# LOC100788930 4-hydroxy-tetrahydrodipicolinate synthase in Glycine max

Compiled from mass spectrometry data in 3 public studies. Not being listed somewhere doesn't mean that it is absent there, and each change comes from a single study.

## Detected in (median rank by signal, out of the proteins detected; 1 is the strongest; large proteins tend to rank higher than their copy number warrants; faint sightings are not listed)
leaf	rank 2100 of 7200 (1 study)
alternative protein food	rank 2100 of 4300 (1 study)
root	rank 2500 of 5500 (1 study)